APZ42_030616 – 4-alpha-glucanotransferase, Daphnia magna [A0A164NPU1]

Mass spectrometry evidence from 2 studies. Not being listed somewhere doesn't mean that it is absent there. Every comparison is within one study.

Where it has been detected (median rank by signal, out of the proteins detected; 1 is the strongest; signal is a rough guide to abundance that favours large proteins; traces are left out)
  whole body | no. 350 of 4400 (1 study)
  whole organism | no. 260 of 2300 (1 study)
  gut | no. 1800 of 5000 (1 study)